== Gallus gallus PLS3 – Uncharacterized protein ==

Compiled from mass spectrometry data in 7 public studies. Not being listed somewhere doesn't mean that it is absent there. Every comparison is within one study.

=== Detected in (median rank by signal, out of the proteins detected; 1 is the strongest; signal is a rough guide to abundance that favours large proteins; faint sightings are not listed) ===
- midbrain — rank 260 of 5800 (1 study)
- chondrogenic micromass culture — rank 480 of 5900 (1 study)
- liver — rank 520 of 3300 (2 studies, 500 to 540)
- brain — rank 1000 of 6300 (1 study)
- skeletal muscle — rank 510 of 1000 (1 study)
- bursa of Fabricius (Gallus gallus with Reticuloendotheliosis virus) — rank 1500 of 5600 (1 study)
- DT40 cells — rank 2300 of 6100 (1 study)

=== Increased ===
- chondrogenic micromass cultures from chicken embryonic limb bud chondroprogenitor cells; day 15 vs day 1 of chondrogenic culture: 3.5-fold (n=3)
- chondrogenic micromass cultures from chicken embryonic limb bud chondroprogenitor cells; day 6 vs day 1 of chondrogenic culture: 2.1-fold (n=3)